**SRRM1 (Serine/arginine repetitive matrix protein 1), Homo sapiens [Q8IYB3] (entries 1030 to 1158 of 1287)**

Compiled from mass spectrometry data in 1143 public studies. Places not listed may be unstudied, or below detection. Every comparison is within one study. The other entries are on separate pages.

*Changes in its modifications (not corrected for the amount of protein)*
• S605 phosphorylation (Q8IYB3): MRTX1257 (24 h) vs DMSO — human SW837 colorectal cancer cells — 1.7-fold higher (n=4)
• S605 phosphorylation (Q8IYB3): MRTX1257 (72 h) vs DMSO — human SW837 colorectal cancer cells — 3-fold higher (n=4)
• S605 and/or S607 phosphorylation (Q8IYB3): differentiated adipocytes (solvent) vs preadipocytes — differentiated human SGBS adipocytes at day 12 vs human SGBS preadipocytes — 5.3-fold lower (n=4)
• S607 phosphorylation (Q8IYB3): 10% serum (10 min) vs untreated — human DLD-1 cells — 1.8-fold lower (n=4)
• S607 phosphorylation (Q8IYB3): 10% serum (10 min) vs untreated — human HepG2 cells — 2.8-fold lower (n=4)
• S607 phosphorylation (Q8IYB3): okadaic acid vs untreated — human retinal pigment epithelial cells — 1.4-fold lower (n=3)
• S607 phosphorylation (Q8IYB3): LB-100 (4 µM, 12 h) vs untreated — human SW-480 colorectal adenocarcinoma cells — 1.5-fold lower (n=4)
• S607 phosphorylation (Q8IYB3): MRTX1257 (24 h) vs DMSO — human SW837 colorectal cancer cells — 1.6-fold higher (n=4)
• S607 phosphorylation (Q8IYB3): MRTX1257 (72 h) vs DMSO — human SW837 colorectal cancer cells — 6.1-fold higher (n=4)
• S616 phosphorylation (Q8IYB3): CT45 siRNA vs control siRNA, untreated — human 59M ovarian cancer cells — 1.9-fold higher (n=4)
• S616 phosphorylation (Q8IYB3): USP7 inhibitor (4 h) vs untreated — human retinal pigment epithelial cells — 1.3-fold lower (n=2)
• S616 phosphorylation (Q8IYB3): okadaic acid vs untreated — human retinal pigment epithelial cells — 1.4-fold lower (n=3)
• S616 phosphorylation (Q8IYB3): 2 µM rosiglitazone vs solvent control — differentiated human SGBS adipocytes at day 12 — 2.4-fold higher (n=4)
• S616 phosphorylation (Q8IYB3): differentiated adipocytes (solvent) vs preadipocytes — differentiated human SGBS adipocytes at day 12 vs human SGBS preadipocytes — 2.7-fold lower (n=4)
• S626 phosphorylation (Q8IYB3): LB-100 (4 µM, 12 h) vs untreated — human SW-480 colorectal adenocarcinoma cells — 1.6-fold lower (n=4)
• S626 and/or S628 phosphorylation (Q8IYB3): hypoxia and glucose deprivation vs normoxia and glucose-replete — human 5637 bladder cancer cells — 1.9-fold higher (n=3)
• S626 and/or S628 phosphorylation (Q8IYB3): CT45 siRNA vs control siRNA, carboplatin — human 59M ovarian cancer cells — 2.2-fold higher (n=4)
• S626 and/or S628 phosphorylation (Q8IYB3): monkeypox virus infection (12 h) vs mock — human foreskin fibroblast HFF-1 cells — 11-fold higher (n=5)
• S626 and/or S628 phosphorylation (Q8IYB3): monkeypox virus infection (24 h) vs mock — human foreskin fibroblast HFF-1 cells — 2.1-fold higher (n=5)
• S626 and/or S628 phosphorylation (Q8IYB3): cisplatin for 24 h vs untreated, V5-CT45 cells — human OVCAR5 ovarian cancer cells — 2.5-fold higher (n=4)
• S626 and/or S628 phosphorylation (Q8IYB3): okadaic acid vs untreated — human retinal pigment epithelial cells — 1.5-fold lower (n=3)
• S628 phosphorylation (Q8IYB3): LB-100 (4 µM, 12 h) vs untreated — human SW-480 colorectal adenocarcinoma cells — 1.5-fold lower (n=4)
• S628 phosphorylation (Q8IYB3): MRTX1257 (72 h) vs DMSO — human SW837 colorectal cancer cells — 3.5-fold higher (n=4)
• S636 phosphorylation (Q8IYB3): CT45 siRNA vs control siRNA, carboplatin — human 59M ovarian cancer cells — 2.1-fold higher (n=4)
• S636 phosphorylation (Q8IYB3): vvDD-IL2 vaccinia virus infection vs mock — human PANC-1 pancreatic carcinoma cells — 1.3-fold higher (n=4)
• S636 phosphorylation (Q8IYB3): okadaic acid vs untreated — human retinal pigment epithelial cells — 1.4-fold lower (n=3)
• S636 phosphorylation (Q8IYB3): LB-100 (4 µM, 12 h) vs untreated — human SW-480 colorectal adenocarcinoma cells — 1.5-fold lower (n=4)
• S638 phosphorylation (Q8IYB3): CT45 siRNA vs control siRNA, carboplatin — human 59M ovarian cancer cells — 1.8-fold higher (n=4)
• S638 phosphorylation (Q8IYB3): MRTX1257 (24 h) vs DMSO — human NCI-H358 lung cancer cells — 1.4-fold higher (n=4)
• S638 phosphorylation (Q8IYB3): MRTX1257 (24 h) vs DMSO — human MIA PaCa-2 pancreatic cancer cells — 1.5-fold higher (n=4)
• S638 phosphorylation (Q8IYB3): cisplatin for 24 h vs untreated, V5-CT45 cells — human OVCAR5 ovarian cancer cells — 4-fold lower (n=4)
• S638 phosphorylation (Q8IYB3): okadaic acid vs untreated — human retinal pigment epithelial cells — 1.4-fold lower (n=3)
• S638 phosphorylation (Q8IYB3): 8 days vs 0 min of differentiation — human pluripotent stem cells differentiating into cerebral organoids — 1.3-fold lower (n=4)
• S638 phosphorylation (Q8IYB3): MRTX1257 (72 h) vs DMSO — human SW837 colorectal cancer cells — 1.7-fold higher (n=4)
• S645 phosphorylation (Q8IYB3): CT45 siRNA vs control siRNA, carboplatin — human 59M ovarian cancer cells — 2.6-fold lower (n=4)
• S653 phosphorylation (Q8IYB3): CT45 siRNA vs control siRNA, untreated — human 59M ovarian cancer cells — 2.5-fold higher (n=4)
• S653 phosphorylation (Q8IYB3): CT45 siRNA vs control siRNA, carboplatin — human 59M ovarian cancer cells — 2.4-fold higher (n=4)
• S653 phosphorylation (Q8IYB3): CRP-XL (10 µg/ml, 5 min) vs resting — washed blood platelets from healthy adult volunteers — 2-fold lower (n=5)
• S653 phosphorylation (Q8IYB3): MRTX1257 (24 h) vs DMSO — human NCI-H358 lung cancer cells — 1.3-fold higher (n=4)
• S653 phosphorylation (Q8IYB3): monkeypox virus infection (24 h) vs mock — human foreskin fibroblast HFF-1 cells — quantified only in MPXV 24 h (n=5)
• S653 phosphorylation (Q8IYB3): SCF (8 min) vs untreated — human skin-derived mast cells cultured from skin — 1.6-fold lower (n=3)
• S653 phosphorylation (Q8IYB3): SCF (30 min) vs untreated — human skin-derived mast cells cultured from skin — 2.5-fold lower (n=3)
• S653 phosphorylation (Q8IYB3): SCF (8 min) vs untreated — human skin-derived mast cells cultured from foreskin tissue — 1.6-fold lower (n=3)
• S653 phosphorylation (Q8IYB3): SCF (30 min) vs untreated — human skin-derived mast cells cultured from foreskin tissue — 2.5-fold lower (n=3)
• S653 phosphorylation (Q8IYB3): lipid-tethered Siglec-9 glycopolypeptide vs vehicle, both with LPS for 5 min — CMAS knockout THP-1 macrophages stimulated with LPS — 1.4-fold lower (n=3)
• S655 phosphorylation (Q8IYB3): USP7 inhibitor (4 h) vs untreated — human retinal pigment epithelial cells — 1.3-fold higher (n=2)
• S657 phosphorylation (Q8IYB3): LB-100 (4 µM, 12 h) vs untreated — human SW-480 colorectal adenocarcinoma cells — quantified only in untreated (n=4)
• S664 phosphorylation (Q8IYB3): okadaic acid vs untreated — human retinal pigment epithelial cells — 1.4-fold lower (n=3)
• S665 phosphorylation (Q8IYB3): okadaic acid vs untreated — human retinal pigment epithelial cells — 1.5-fold lower (n=3)
• S675 phosphorylation (Q8IYB3): CT45 siRNA vs control siRNA, carboplatin — human 59M ovarian cancer cells — 2-fold lower (n=4)
• S675 phosphorylation (Q8IYB3): doxycycline-induced KRAS G12D vs vehicle — human iPSC-derived alveolar epithelial type 2 cells carrying doxycycline-inducible KRAS G12D — 1.5-fold higher (n=4)
• S675 phosphorylation (Q8IYB3): activation for 15 min vs unstimulated — human Jurkat T cells — 2.3-fold higher (n=3)
• S675 phosphorylation (Q8IYB3): activation for 6 h vs unstimulated — human Jurkat T cells — 23-fold higher (n=3)
• S675 phosphorylation (Q8IYB3): activation for 18 h vs unstimulated — human Jurkat T cells — 3.5-fold higher (n=3)
• S675 phosphorylation (Q8IYB3): cisplatin for 24 h vs untreated, V5-CT45 cells — human OVCAR5 ovarian cancer cells — quantified only in CT45 untreated (n=4)
• S675 phosphorylation (Q8IYB3): okadaic acid vs untreated — human retinal pigment epithelial cells — 1.5-fold lower (n=3)
• S683 phosphorylation (Q8IYB3): MRTX1257 (72 h) vs DMSO — human NCI-H358 lung cancer cells — 1.5-fold higher (n=4)
• S683 phosphorylation (Q8IYB3): vvDD-IL2 vaccinia virus infection vs mock — human PANC-1 pancreatic carcinoma cells — 1.3-fold higher (n=4)
• S683 phosphorylation (Q8IYB3): MRTX1257 (24 h) vs DMSO — human SW837 colorectal cancer cells — 1.7-fold higher (n=4)
• S683 phosphorylation (Q8IYB3): MRTX1257 (72 h) vs DMSO — human SW837 colorectal cancer cells — 1.6-fold higher (n=4)
• S683 and/or S685 phosphorylation (Q8IYB3): monkeypox virus infection (24 h) vs mock — human foreskin fibroblast HFF-1 cells — 11-fold higher (n=5)
• S685 phosphorylation (Q8IYB3): hypoxia and glucose deprivation vs normoxia and glucose-replete — human 5637 bladder cancer cells — quantified only in 5637 normoxia (n=3)
• S685 phosphorylation (Q8IYB3): MRTX1257 (24 h) vs DMSO — human SW837 colorectal cancer cells — 3.4-fold higher (n=4)
• S685 phosphorylation (Q8IYB3): MRTX1257 (72 h) vs DMSO — human SW837 colorectal cancer cells — 4.7-fold higher (n=4)
• S694 phosphorylation (Q8IYB3): CT45 siRNA vs control siRNA, carboplatin — human 59M ovarian cancer cells — 2.2-fold higher (n=4)
• S694 phosphorylation (Q8IYB3): cisplatin for 24 h vs untreated, V5 control cells — human OVCAR5 ovarian cancer cells — 2.4-fold higher (n=4)
• S694 phosphorylation (Q8IYB3): GLP-1 (100 nM) vs buffer with 10 mM glucose — human pancreatic islets from an organ donor — 1.9-fold higher (n=4)
• S694 phosphorylation (Q8IYB3): kinase-dead DYRK1A(K188R)-SFB vs wild-type DYRK1A-SFB overexpression — human RPE-1 retinal pigment epithelial cells — 2-fold lower (n=4)
• S694 phosphorylation (Q8IYB3): longdaysin (10 µM, 48 h) vs DMSO — human U2OS cells — 1.8-fold higher (n=3)
• S695 phosphorylation (Q8IYB3): 10% serum (10 min) vs untreated — human cardiac myocytes (HCM) in culture — 44-fold higher (n=4)
• S695 phosphorylation (Q8IYB3): 10% serum (10 min) vs untreated — human HaCaT cells — 8.6-fold lower (n=4)
• S695 phosphorylation (Q8IYB3): cisplatin for 24 h vs untreated, V5 control cells — human OVCAR5 ovarian cancer cells — 2.1-fold higher (n=4)
• S696 phosphorylation (Q8IYB3): advanced heart failure vs non-failing control — left ventricle myocardium of adult humans — 2-fold higher (n=8)
• S696 phosphorylation (Q8IYB3): monkeypox virus infection (24 h) vs mock — human foreskin fibroblast HFF-1 cells — 1.6-fold higher (n=5)
• S696 phosphorylation (Q8IYB3): okadaic acid vs untreated — human retinal pigment epithelial cells — 1.3-fold lower (n=3)
• S696 phosphorylation (Q8IYB3): longdaysin (10 µM, 48 h) vs DMSO — human U2OS cells — 1.6-fold higher (n=3)
• S705 phosphorylation (Q8IYB3): carboplatin vs untreated, control siRNA — human 59M ovarian cancer cells — 8.4-fold lower (n=4)
• S705 phosphorylation (Q8IYB3): MRTX1257 (24 h) vs DMSO — human NCI-H358 lung cancer cells — 1.7-fold higher (n=4)
• S705 phosphorylation (Q8IYB3): okadaic acid vs untreated — human retinal pigment epithelial cells — 1.3-fold lower (n=3)
• S705 phosphorylation (Q8IYB3): MRTX1257 (24 h) vs DMSO — human SW837 colorectal cancer cells — 2.8-fold higher (n=4)
• S705 phosphorylation (Q8IYB3): MRTX1257 (72 h) vs DMSO — human SW837 colorectal cancer cells — 4.2-fold higher (n=4)
• S706 phosphorylation (Q8IYB3): okadaic acid vs untreated — human retinal pigment epithelial cells — 1.3-fold lower (n=3)
• S706 phosphorylation (Q8IYB3): 8 days vs 0 min of differentiation — human pluripotent stem cells differentiating into cerebral organoids — 1.4-fold lower (n=4)
• S706 phosphorylation (Q8IYB3): MRTX1257 (24 h) vs DMSO — human SW837 colorectal cancer cells — 2.1-fold higher (n=4)
• S706 phosphorylation (Q8IYB3): MRTX1257 (72 h) vs DMSO — human SW837 colorectal cancer cells — 4.7-fold higher (n=4)
• S707 phosphorylation (Q8IYB3): carboplatin vs untreated, control siRNA — human 59M ovarian cancer cells — 8.5-fold lower (n=4)
• S707 phosphorylation (Q8IYB3): MRTX1257 (24 h) vs DMSO — human MIA PaCa-2 pancreatic cancer cells — 2.5-fold higher (n=4)
• S707 phosphorylation (Q8IYB3): okadaic acid vs untreated — human retinal pigment epithelial cells — 1.6-fold lower (n=3)
• S707 phosphorylation (Q8IYB3): 1 day vs 0 min of differentiation — human pluripotent stem cells differentiating into cerebral organoids — 1.3-fold lower (n=4)
• S707 phosphorylation (Q8IYB3): 8 days vs 0 min of differentiation — human pluripotent stem cells differentiating into cerebral organoids — 1.5-fold lower (n=4)
• S707 phosphorylation (Q8IYB3): MRTX1257 (24 h) vs DMSO — human SW837 colorectal cancer cells — 2.4-fold higher (n=4)
• S707 phosphorylation (Q8IYB3): MRTX1257 (72 h) vs DMSO — human SW837 colorectal cancer cells — 3.8-fold higher (n=4)
• S713 phosphorylation (Q8IYB3): FGF7 (8 min) vs untreated — human BT20 breast cancer cells — 11-fold higher (n=2)
• S713 phosphorylation (Q8IYB3): MRTX1257 (24 h) vs DMSO — human NCI-H358 lung cancer cells — 1.3-fold higher (n=4)
• S713 phosphorylation (Q8IYB3): pancreatic tumor vs non-tumor tissue — human pancreatic tissue — 4.4-fold higher (n=15)
• S713 phosphorylation (Q8IYB3): okadaic acid vs untreated — human retinal pigment epithelial cells — 1.3-fold lower (n=3)
• S713 phosphorylation (Q8IYB3): differentiated adipocytes (solvent) vs preadipocytes — differentiated human SGBS adipocytes at day 12 vs human SGBS preadipocytes — 1.7-fold lower (n=4)
• S713 phosphorylation (Q8IYB3): MRTX1257 (24 h) vs DMSO — human SW837 colorectal cancer cells — 1.4-fold higher (n=4)
• S713 phosphorylation (Q8IYB3): MRTX1257 (72 h) vs DMSO — human SW837 colorectal cancer cells — 1.4-fold higher (n=4)
• S713 and/or S715 phosphorylation (Q8IYB3): CT45 siRNA vs control siRNA, untreated — human 59M ovarian cancer cells — 2.3-fold higher (n=4)
• S715 phosphorylation (Q8IYB3): activation for 6 h vs unstimulated — human Jurkat T cells — 1.6-fold higher (n=3)
• S715 phosphorylation (Q8IYB3): MRTX1257 (24 h) vs DMSO — human MIA PaCa-2 pancreatic cancer cells — 1.3-fold higher (n=4)
• S715 phosphorylation (Q8IYB3): okadaic acid vs untreated — human retinal pigment epithelial cells — 1.4-fold lower (n=3)
• S715 phosphorylation (Q8IYB3): LB-100 (4 µM, 12 h) vs untreated — human SW-480 colorectal adenocarcinoma cells — 1.5-fold lower (n=4)
• S715 phosphorylation (Q8IYB3): MRTX1257 (24 h) vs DMSO — human SW837 colorectal cancer cells — 1.3-fold higher (n=4)
• S715 phosphorylation (Q8IYB3): MRTX1257 (72 h) vs DMSO — human SW837 colorectal cancer cells — 2.8-fold higher (n=4)
• S717 phosphorylation (Q8IYB3): differentiated adipocytes (solvent) vs preadipocytes — differentiated human SGBS adipocytes at day 12 vs human SGBS preadipocytes — 4.9-fold higher (n=4)
• S717 phosphorylation (Q8IYB3): SCF (8 min) vs untreated — human skin-derived mast cells cultured from skin — quantified only in SCF 8 min (n=3)
• S717 phosphorylation (Q8IYB3): SCF (8 min) vs untreated — human skin-derived mast cells cultured from foreskin tissue — quantified only in SCF 8 min (n=3)
• S725 phosphorylation (Q8IYB3): okadaic acid vs untreated — human retinal pigment epithelial cells — 1.4-fold lower (n=3)
• S725 and/or T727 phosphorylation (Q8IYB3): activation for 6 h vs unstimulated — human Jurkat T cells — 1.5-fold higher (n=3)
• S738 phosphorylation (Q8IYB3): MRTX1257 (24 h) vs DMSO — human NCI-H358 lung cancer cells — 1.4-fold higher (n=4)
• S738 phosphorylation (Q8IYB3): activation for 18 h vs unstimulated — human Jurkat T cells — 3.4-fold lower (n=3)
• S738 phosphorylation (Q8IYB3): MRTX1257 (24 h) vs DMSO — human MIA PaCa-2 pancreatic cancer cells — 1.3-fold higher (n=4)
• S738 phosphorylation (Q8IYB3): okadaic acid vs untreated — human retinal pigment epithelial cells — 1.3-fold lower (n=3)
• S738 phosphorylation (Q8IYB3): kinase-dead DYRK1A(K188R)-SFB vs wild-type DYRK1A-SFB overexpression — human RPE-1 retinal pigment epithelial cells — 1.3-fold lower (n=4)
• S738 phosphorylation (Q8IYB3): 2 µM rosiglitazone vs solvent control — differentiated human SGBS adipocytes at day 12 — 2.2-fold higher (n=4)
• S738 phosphorylation (Q8IYB3): differentiated adipocytes (solvent) vs preadipocytes — differentiated human SGBS adipocytes at day 12 vs human SGBS preadipocytes — 90-fold lower (n=4)
• S738 phosphorylation (Q8IYB3): SCF (30 min) vs untreated — human skin-derived mast cells cultured from skin — 1.6-fold lower (n=3)
• S738 phosphorylation (Q8IYB3): SCF (30 min) vs untreated — human skin-derived mast cells cultured from foreskin tissue — 1.6-fold lower (n=3)
• S738 phosphorylation (Q8IYB3): LB-100 (4 µM, 12 h) vs untreated — human SW-480 colorectal adenocarcinoma cells — 1.5-fold lower (n=4)
• S740 phosphorylation (Q8IYB3): CT45 siRNA vs control siRNA, carboplatin — human 59M ovarian cancer cells — 2.2-fold higher (n=4)
• S740 phosphorylation (Q8IYB3): mavacamten vs DMSO control — human cardiac organoids derived from pluripotent stem cells in culture — 83-fold higher (n=4)
• S740 phosphorylation (Q8IYB3): nifedipine vs DMSO control — human cardiac organoids derived from pluripotent stem cells in culture — 66-fold higher (n=4)
• S740 phosphorylation (Q8IYB3): 10% serum (10 min) vs untreated — human DLD-1 cells — 3.7-fold lower (n=4)
• S740 phosphorylation (Q8IYB3): activation for 18 h vs unstimulated — human Jurkat T cells — 1.5-fold lower (n=3)
• S740 phosphorylation (Q8IYB3): MRTX1257 (24 h) vs DMSO — human MIA PaCa-2 pancreatic cancer cells — 1.6-fold higher (n=4)
• S740 phosphorylation (Q8IYB3): 10% serum (10 min) vs untreated — human ML-1 cells — 2.7-fold lower (n=4)
• S740 phosphorylation (Q8IYB3): 18 nM carfilzomib (24 h) vs DMSO — human MM.1S multiple myeloma cells — 6.9-fold higher (n=3)